## Gallus gallus P53478, Actin, cytoplasmic type 5

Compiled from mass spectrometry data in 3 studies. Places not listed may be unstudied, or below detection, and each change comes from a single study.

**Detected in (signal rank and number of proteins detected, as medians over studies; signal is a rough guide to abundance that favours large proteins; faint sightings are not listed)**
  midbrain; #370 of 5800 (1 study)

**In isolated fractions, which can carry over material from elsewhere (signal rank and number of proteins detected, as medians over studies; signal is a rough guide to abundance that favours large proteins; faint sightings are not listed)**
  egg yolk, extracellular vesicles; #150 of 490 (1 study)
  DT40 cells, chromatin; #690 of 5700 (1 study)